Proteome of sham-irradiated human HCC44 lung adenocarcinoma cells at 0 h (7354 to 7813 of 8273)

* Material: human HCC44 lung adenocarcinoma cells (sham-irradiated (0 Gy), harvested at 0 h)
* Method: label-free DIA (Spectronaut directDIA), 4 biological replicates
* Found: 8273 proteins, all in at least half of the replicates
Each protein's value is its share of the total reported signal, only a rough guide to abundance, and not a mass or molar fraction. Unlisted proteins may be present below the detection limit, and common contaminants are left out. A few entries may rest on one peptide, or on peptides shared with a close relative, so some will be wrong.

| gene | abundance (ppm) | detected in |
| --- | --- | --- |
| BRD7 | 2.3 | 3/4 |
| FOXO3 | 2.3 | 4/4 |
| CEP250 | 2.3 | 4/4 |
| ARAP3 | 2.3 | 4/4 |
| ZNF639 | 2.3 | 2/4 |
| TRAPPC10 | 2.3 | 3/4 |
| FAM118B | 2.3 | 4/4 |
| WDR7 | 2.3 | 4/4 |
| MMACHC | 2.3 | 4/4 |
| PPHLN1 | 2.3 | 4/4 |
| FAM83H | 2.3 | 3/4 |
| TKFC | 2.3 | 4/4 |
| ATAD3C | 2.3 | 3/4 |
| FAM169A | 2.3 | 4/4 |
| BLOC1S5 | 2.3 | 4/4 |
| RB1 | 2.3 | 4/4 |
| PABPN1 | 2.3 | 4/4 |
| HLCS | 2.3 | 3/4 |
| NFAT5 | 2.3 | 4/4 |
| PIMREG | 2.3 | 3/4 |
| ERRFI1 | 2.3 | 2/4 |
| NIN | 2.3 | 4/4 |
| KYNU | 2.3 | 4/4 |
| ZEB2 | 2.3 | 4/4 |
| GATAD1 | 2.3 | 2/4 |
| AFM | 2.3 | 2/4 |
| PPP2R5A | 2.3 | 2/4 |
| SPINK5 | 2.3 | 4/4 |
| ZNF239 | 2.3 | 4/4 |
| PTPRD | 2.2 | 4/4 |
| PPRC1 | 2.2 | 4/4 |
| ANKMY2 | 2.2 | 4/4 |
| WDR81 | 2.2 | 4/4 |
| OSBPL11 | 2.2 | 4/4 |
| SH3RF1 | 2.2 | 4/4 |
| KCTD9 | 2.2 | 4/4 |
| DISP2 | 2.2 | 2/4 |
| PLEKHM1 | 2.2 | 4/4 |
| NFX1 | 2.2 | 4/4 |
| STARD13 | 2.2 | 4/4 |
| CRYBG3 | 2.2 | 4/4 |
| PRG4 | 2.2 | 2/4 |
| DNAH14 | 2.2 | 2/4 |
| VPS13D | 2.2 | 4/4 |
| SNX25 | 2.2 | 3/4 |
| PRKCE | 2.2 | 3/4 |
| USP25 | 2.2 | 2/4 |
| FAM234B | 2.2 | 4/4 |
| MTF2 | 2.2 | 3/4 |
| BMP3 | 2.2 | 3/4 |
| ILRUN | 2.2 | 4/4 |
| CDC37L1 | 2.2 | 3/4 |
| JAG1 | 2.2 | 3/4 |
| TAF1B | 2.2 | 4/4 |
| ATAD2 | 2.2 | 3/4 |
| VPS37C | 2.2 | 3/4 |
| ASXL1 | 2.2 | 4/4 |
| TRAF3IP1 | 2.2 | 3/4 |
| ELOVL6 | 2.2 | 4/4 |
| AEBP2 | 2.2 | 4/4 |
| CTU1 | 2.2 | 3/4 |
| HROB | 2.2 | 4/4 |
| ARHGAP45 | 2.2 | 4/4 |
| MAOB | 2.2 | 4/4 |
| RAET1E | 2.1 | 4/4 |
| SMIM15 | 2.1 | 3/4 |
| KLHL5 | 2.1 | 4/4 |
| ZNF22 | 2.1 | 4/4 |
| SENP5 | 2.1 | 4/4 |
| CDCA7L | 2.1 | 4/4 |
| LTBP3 | 2.1 | 4/4 |
| NTHL1 | 2.1 | 3/4 |
| MTRES1 | 2.1 | 3/4 |
| PDE4D | 2.1 | 4/4 |
| MADD | 2.1 | 4/4 |
| WDR54 | 2.1 | 3/4 |
| SLC35D1 | 2.1 | 4/4 |
| NUDT2 | 2.1 | 3/4 |
| DCAF11 | 2.1 | 4/4 |
| ZNF276 | 2.1 | 4/4 |
| IFT172 | 2.1 | 4/4 |
| GTF2H5 | 2.1 | 3/4 |
| FIRRM | 2.1 | 4/4 |
| TRPT1 | 2.1 | 4/4 |
| HIRIP3 | 2.1 | 4/4 |
| SCAI | 2.1 | 4/4 |
| SLC25A35 | 2.1 | 3/4 |
| FAM241B | 2.1 | 2/4 |
| COL14A1 | 2.1 | 2/4 |
| ITFG2 | 2.1 | 3/4 |
| GLCCI1 | 2.1 | 4/4 |
| PRKAB1 | 2.1 | 3/4 |
| TBC1D22A | 2.1 | 4/4 |
| TECPR2 | 2.1 | 3/4 |
| REXO1 | 2.1 | 4/4 |
| ATF2 | 2.1 | 4/4 |
| GBP2 | 2.1 | 4/4 |
| MAD2L1BP | 2.1 | 4/4 |
| FCHSD1 | 2.1 | 2/4 |
| ZNF451 | 2 | 3/4 |
| TBC1D2B | 2 | 4/4 |
| NEK3 | 2 | 3/4 |
| APOBEC3C | 2 | 4/4 |
| PCNX1 | 2 | 4/4 |
| TADA2B | 2 | 4/4 |
| NAA40 | 2 | 3/4 |
| ARHGAP39 | 2 | 4/4 |
| ARHGAP31 | 2 | 3/4 |
| USP32 | 2 | 4/4 |
| NPAT | 2 | 3/4 |
| ORAI2 | 2 | 2/4 |
| CTDSPL2 | 2 | 3/4 |
| PABPC1L | 2 | 4/4 |
| SAMD4A | 2 | 4/4 |
| RABGAP1L | 2 | 3/4 |
| TRAF3IP2 | 2 | 4/4 |
| KANSL2 | 2 | 4/4 |
| PIK3CB | 2 | 4/4 |
| PCDHA8 | 2 | 3/4 |
| ATXN7 | 2 | 3/4 |
| ATE1 | 2 | 4/4 |
| TBL1X | 2 | 4/4 |
| ZNF384 | 2 | 3/4 |
| RWDD2B | 2 | 4/4 |
| ZNF581 | 2 | 4/4 |
| NHEJ1 | 2 | 3/4 |
| ATXN7L3 | 2 | 3/4 |
| DVL3 | 2 | 2/4 |
| CACNB4 | 2 | 2/4 |
| MUS81 | 2 | 4/4 |
| C16orf74 | 2 | 3/4 |
| KHNYN | 2 | 4/4 |
| FHIP1B | 2 | 4/4 |
| ZNF584 | 2 | 4/4 |
| TANK | 2 | 3/4 |
| ODF2 | 2 | 4/4 |
| BMAL1 | 1.9 | 3/4 |
| ELFN1 | 1.9 | 3/4 |
| NBEAL2 | 1.9 | 3/4 |
| C19orf53 | 1.9 | 4/4 |
| PHF19 | 1.9 | 3/4 |
| SETMAR | 1.9 | 3/4 |
| NSL1 | 1.9 | 4/4 |
| INPP4B | 1.9 | 4/4 |
| SPON1 | 1.9 | 4/4 |
| GINM1 | 1.9 | 3/4 |
| SETD1B | 1.9 | 3/4 |
| CTSV | 1.9 | 3/4 |
| IGFALS | 1.9 | 3/4 |
| PIKFYVE | 1.9 | 4/4 |
| OLAH | 1.9 | 2/4 |
| UTP11 | 1.9 | 4/4 |
| ALDH3B2 | 1.9 | 3/4 |
| FXYD5 | 1.9 | 3/4 |
| FANCG | 1.9 | 3/4 |
| ESPL1 | 1.9 | 4/4 |
| RNF10 | 1.9 | 3/4 |
| KIF21B | 1.9 | 4/4 |
| SH3PXD2A | 1.9 | 3/4 |
| USP9Y | 1.9 | 3/4 |
| NR1D1 | 1.9 | 4/4 |
| FHOD3 | 1.9 | 4/4 |
| RALGAPA2 | 1.9 | 3/4 |
| HS1BP3 | 1.9 | 3/4 |
| C18orf21 | 1.9 | 3/4 |
| MSANTD4 | 1.9 | 4/4 |
| SKI | 1.9 | 4/4 |
| TTC8 | 1.8 | 4/4 |
| CLCN6 | 1.8 | 4/4 |
| ZFYVE1 | 1.8 | 4/4 |
| MANEAL | 1.8 | 3/4 |
| SOD3 | 1.8 | 2/4 |
| IL31RA | 1.8 | 3/4 |
| CBARP | 1.8 | 3/4 |
| FAM210B | 1.8 | 3/4 |
| BTN3A2 | 1.8 | 3/4 |
| NBEAL1 | 1.8 | 4/4 |
| TTC33 | 1.8 | 4/4 |
| MAST2 | 1.8 | 4/4 |
| TTC14 | 1.8 | 3/4 |
| EVA1B | 1.8 | 3/4 |
| TMEM260 | 1.8 | 3/4 |
| HACD4 | 1.8 | 3/4 |
| PRICKLE3 | 1.8 | 3/4 |
| DUS1L | 1.8 | 3/4 |
| HMGXB3 | 1.8 | 3/4 |
| SPO11 | 1.8 | 2/4 |
| PRDM15 | 1.8 | 3/4 |
| ENTPD4 | 1.8 | 4/4 |
| MKNK1 | 1.8 | 4/4 |
| SLC39A11 | 1.8 | 3/4 |
| CCDC138 | 1.8 | 4/4 |
| ZMYND11 | 1.8 | 3/4 |
| FANCA | 1.8 | 4/4 |
| MCFD2 | 1.8 | 2/4 |
| ENC1 | 1.8 | 3/4 |
| FSD1 | 1.8 | 4/4 |
| ALKBH2 | 1.8 | 3/4 |
| PLEKHN1 | 1.8 | 4/4 |
| DENND4B | 1.8 | 3/4 |
| MTERF2 | 1.8 | 3/4 |
| CAPRIN2 | 1.8 | 4/4 |
| PECR | 1.8 | 4/4 |
| EEF2K | 1.8 | 2/4 |
| CLIP2 | 1.8 | 3/4 |
| CGREF1 | 1.8 | 3/4 |
| MALT1 | 1.8 | 3/4 |
| EGFL7 | 1.8 | 2/4 |
| TSC22D2 | 1.8 | 3/4 |
| ERVMER34-1 | 1.8 | 4/4 |
| SMCR8 | 1.8 | 4/4 |
| CCL25 | 1.8 | 2/4 |
| CENPH | 1.8 | 3/4 |
| RHBDD3 | 1.7 | 4/4 |
| PAXX | 1.7 | 3/4 |
| DDX60L | 1.7 | 3/4 |
| LRP1 | 1.7 | 3/4 |
| DIXDC1 | 1.7 | 3/4 |
| ZNF507 | 1.7 | 4/4 |
| EEPD1 | 1.7 | 3/4 |
| SGTB | 1.7 | 2/4 |
| IQSEC1 | 1.7 | 3/4 |
| RTTN | 1.7 | 4/4 |
| SUOX | 1.7 | 3/4 |
| TMEM127 | 1.7 | 4/4 |
| IMMP1L | 1.7 | 4/4 |
| PKNOX1 | 1.7 | 3/4 |
| IQSEC2 | 1.7 | 2/4 |
| CFAP97 | 1.7 | 4/4 |
| ALAD | 1.7 | 3/4 |
| RGPD1/RGPD2 | 1.7 | 3/4 |
| MVB12B | 1.7 | 3/4 |
| AMDHD2 | 1.7 | 2/4 |
| TRPS1 | 1.7 | 3/4 |
| FKBPL | 1.7 | 2/4 |
| SLC35F5 | 1.7 | 3/4 |
| PHF12 | 1.7 | 4/4 |
| CPM | 1.7 | 4/4 |
| C15orf61 | 1.7 | 3/4 |
| UBN2 | 1.7 | 3/4 |
| NUDT15 | 1.7 | 3/4 |
| KAZN | 1.7 | 3/4 |
| RAD51 | 1.7 | 3/4 |
| TBCEL | 1.7 | 3/4 |
| NBDY | 1.7 | 4/4 |
| COX16 | 1.7 | 2/4 |
| TFDP3 | 1.7 | 4/4 |
| MAGI1 | 1.7 | 4/4 |
| ARMT1 | 1.7 | 3/4 |
| CRTC2 | 1.7 | 4/4 |
| TSPY9 | 1.7 | 3/4 |
| NICOL1 | 1.7 | 2/4 |
| PGM2L1 | 1.7 | 4/4 |
| PIGP | 1.7 | 3/4 |
| ASTE1 | 1.7 | 4/4 |
| UBE2R2 | 1.7 | 2/4 |
| C11orf24 | 1.7 | 3/4 |
| BCOR | 1.7 | 4/4 |
| DOCK11 | 1.7 | 3/4 |
| TMEM154 | 1.6 | 3/4 |
| ZBTB24 | 1.6 | 4/4 |
| NDUFAF8 | 1.6 | 4/4 |
| PPP1R15B | 1.6 | 2/4 |
| DOCK8 | 1.6 | 2/4 |
| C1orf50 | 1.6 | 4/4 |
| CASP6 | 1.6 | 2/4 |
| CRY1 | 1.6 | 4/4 |
| ADAMTS1 | 1.6 | 3/4 |
| COP1 | 1.6 | 3/4 |
| LSM11 | 1.6 | 4/4 |
| NR1D2 | 1.6 | 4/4 |
| BPGM | 1.6 | 3/4 |
| LRRK1 | 1.6 | 3/4 |
| ARRB2 | 1.6 | 3/4 |
| S100A12 | 1.6 | 3/4 |
| UNC13D | 1.6 | 4/4 |
| USP34 | 1.6 | 4/4 |
| PRAG1 | 1.6 | 4/4 |
| CARD16 | 1.6 | 2/4 |
| RELT | 1.6 | 3/4 |
| RIGI | 1.6 | 2/4 |
| ANO8 | 1.6 | 4/4 |
| CHCHD7 | 1.6 | 3/4 |
| MARF1 | 1.6 | 3/4 |
| WDR83 | 1.6 | 2/4 |
| GDF1 | 1.6 | 3/4 |
| AP5S1 | 1.6 | 2/4 |
| SFMBT1 | 1.6 | 3/4 |
| SLC26A10P | 1.6 | 3/4 |
| IGFBP6 | 1.6 | 3/4 |
| PCGF5 | 1.6 | 2/4 |
| PLCB1 | 1.6 | 3/4 |
| TRIM47 | 1.6 | 3/4 |
| UNC13B | 1.5 | 3/4 |
| RAPGEF1 | 1.5 | 2/4 |
| ABCA1 | 1.5 | 4/4 |
| MBD1 | 1.5 | 3/4 |
| MMRN1 | 1.5 | 4/4 |
| MDK | 1.5 | 3/4 |
| SNAPC3 | 1.5 | 3/4 |
| PHF14 | 1.5 | 2/4 |
| ZMYM6 | 1.5 | 4/4 |
| SDSL | 1.5 | 3/4 |
| CCNT2 | 1.5 | 3/4 |
| IL17RA | 1.5 | 3/4 |
| LRIF1 | 1.5 | 4/4 |
| FBXO38 | 1.5 | 3/4 |
| OGFOD1 | 1.5 | 4/4 |
| AMACR | 1.5 | 4/4 |
| IL32 | 1.5 | 3/4 |
| TDRD7 | 1.5 | 4/4 |
| OTUD5 | 1.5 | 3/4 |
| ZFP36L2 | 1.5 | 3/4 |
| CENPI | 1.5 | 3/4 |
| CLIC3 | 1.5 | 4/4 |
| SCLT1 | 1.5 | 4/4 |
| PRMT9 | 1.5 | 4/4 |
| AOC3 | 1.5 | 2/4 |
| TMEM267 | 1.5 | 3/4 |
| SERF1A | 1.5 | 2/4 |
| MTMR14 | 1.5 | 4/4 |
| TARBP1 | 1.5 | 4/4 |
| SARAF | 1.5 | 4/4 |
| SDK1 | 1.5 | 2/4 |
| YAE1 | 1.5 | 4/4 |
| MAP7 | 1.5 | 3/4 |
| JADE1 | 1.5 | 3/4 |
| C19orf12 | 1.5 | 2/4 |
| LDAF1 | 1.5 | 3/4 |
| CTU2 | 1.5 | 2/4 |
| NPRL3 | 1.5 | 2/4 |
| HIRA | 1.5 | 2/4 |
| HOXD4 | 1.5 | 4/4 |
| HEATR6 | 1.5 | 3/4 |
| RASSF7 | 1.5 | 3/4 |
| EPC1 | 1.5 | 4/4 |
| MUC5AC | 1.5 | 2/4 |
| RPAP1 | 1.5 | 4/4 |
| SIRT1 | 1.5 | 4/4 |
| SGO1 | 1.5 | 3/4 |
| FAM204A | 1.4 | 2/4 |
| NCOA1 | 1.4 | 4/4 |
| WDR37 | 1.4 | 4/4 |
| RNLS | 1.4 | 2/4 |
| IMPACT | 1.4 | 4/4 |
| RBPMS | 1.4 | 4/4 |
| GGA3 | 1.4 | 3/4 |
| PHKB | 1.4 | 3/4 |
| DDX60 | 1.4 | 4/4 |
| GNG2 | 1.4 | 4/4 |
| CYTH2 | 1.4 | 3/4 |
| EPM2AIP1 | 1.4 | 3/4 |
| CCDC167 | 1.4 | 3/4 |
| ZFYVE9 | 1.4 | 4/4 |
| RNF19B | 1.4 | 3/4 |
| CENPK | 1.4 | 3/4 |
| SLC29A2 | 1.4 | 4/4 |
| NYAP2 | 1.4 | 2/4 |
| B3GNT9 | 1.4 | 4/4 |
| GBA2 | 1.4 | 4/4 |
| C2orf69 | 1.4 | 3/4 |
| CILP2 | 1.4 | 2/4 |
| TMTC2 | 1.4 | 3/4 |
| TBC1D9 | 1.4 | 4/4 |
| PEAK1 | 1.4 | 4/4 |
| NLK | 1.4 | 2/4 |
| FAAP100 | 1.4 | 3/4 |
| FAM89A | 1.4 | 3/4 |
| HAUS7 | 1.4 | 3/4 |
| SVIL | 1.4 | 4/4 |
| ZNF608 | 1.4 | 2/4 |
| PKP1 | 1.4 | 4/4 |
| ARRB1 | 1.4 | 3/4 |
| ZNF277 | 1.4 | 4/4 |
| ZNF511 | 1.4 | 3/4 |
| NFIL3 | 1.4 | 4/4 |
| MAP3K11 | 1.4 | 3/4 |
| ID3 | 1.4 | 2/4 |
| PIGM | 1.4 | 3/4 |
| FBXL3 | 1.4 | 2/4 |
| NSMAF | 1.4 | 4/4 |
| CRCP | 1.4 | 3/4 |
| SPATA16 | 1.4 | 2/4 |
| PRTG | 1.4 | 3/4 |
| RASGRP1 | 1.4 | 3/4 |
| SLC35D2 | 1.4 | 3/4 |
| SAPCD2 | 1.4 | 4/4 |
| CEP350 | 1.3 | 3/4 |
| SMYD2 | 1.3 | 3/4 |
| TSEN15 | 1.3 | 2/4 |
| ERC2 | 1.3 | 4/4 |
| DDR1 | 1.3 | 3/4 |
| BRF2 | 1.3 | 3/4 |
| HSP90AA4P | 1.3 | 2/4 |
| ANAPC11 | 1.3 | 4/4 |
| WIPI1 | 1.3 | 2/4 |
| HPS5 | 1.3 | 4/4 |
| SCLY | 1.3 | 3/4 |
| THAP3 | 1.3 | 2/4 |
| DNAL1 | 1.3 | 2/4 |
| MYSM1 | 1.3 | 3/4 |
| CPN1 | 1.3 | 3/4 |
| SPRING1 | 1.3 | 3/4 |
| CREB5 | 1.3 | 2/4 |
| MYBPC3 | 1.3 | 2/4 |
| FBXW9 | 1.3 | 2/4 |
| STAP2 | 1.3 | 2/4 |
| HMGXB4 | 1.3 | 4/4 |
| TM4SF19 | 1.3 | 2/4 |
| TRIM8 | 1.3 | 4/4 |
| TRAIP | 1.3 | 2/4 |
| METTL18 | 1.3 | 3/4 |
| CCDC91 | 1.3 | 4/4 |
| RUBCN | 1.3 | 3/4 |
| PTOV1 | 1.3 | 2/4 |
| SPPL3 | 1.3 | 3/4 |
| FLCN | 1.3 | 3/4 |
| RAD17 | 1.3 | 4/4 |
| R3HDM4 | 1.3 | 2/4 |
| MMP2 | 1.3 | 3/4 |
| ZNF418 | 1.3 | 2/4 |
| FAAP20 | 1.3 | 3/4 |
| CEP128 | 1.3 | 2/4 |
| KIAA0586 | 1.3 | 2/4 |
| TEAD4 | 1.3 | 3/4 |
| TOPORS | 1.3 | 3/4 |
| PIK3R2 | 1.3 | 4/4 |
| ADGRB1 | 1.3 | 2/4 |
| ANTKMT | 1.3 | 2/4 |
| TPPP | 1.3 | 2/4 |
| USP43 | 1.3 | 3/4 |
| HOXA5 | 1.2 | 3/4 |
| ZBTB40 | 1.2 | 4/4 |
| MINDY3 | 1.2 | 3/4 |
| ARHGAP11A | 1.2 | 3/4 |
| PDPN | 1.2 | 3/4 |
| INSR | 1.2 | 3/4 |
| DGKA | 1.2 | 2/4 |
| HLA-H | 1.2 | 2/4 |
| GREB1L | 1.2 | 3/4 |
| MFAP3 | 1.2 | 2/4 |
| TIGD1 | 1.2 | 2/4 |
| TINAGL1 | 1.2 | 3/4 |
| KLHL21 | 1.2 | 3/4 |
| IL7R | 1.2 | 3/4 |
| DNER | 1.2 | 2/4 |
| R3HDM2 | 1.2 | 3/4 |
| SYTL2 | 1.2 | 3/4 |
| AKR1B15 | 1.2 | 2/4 |
| TRAF6 | 1.2 | 2/4 |
| VSTM2A | 1.2 | 3/4 |
| SCRN3 | 1.2 | 3/4 |
| TTC38 | 1.2 | 4/4 |
| GDF15 | 1.2 | 2/4 |
| DGKH | 1.2 | 3/4 |
| TMEM143 | 1.2 | 3/4 |
| KLHL9 | 1.2 | 3/4 |
| REST | 1.2 | 3/4 |
| ACTR1B | 1.2 | 2/4 |
| PHC1 | 1.2 | 4/4 |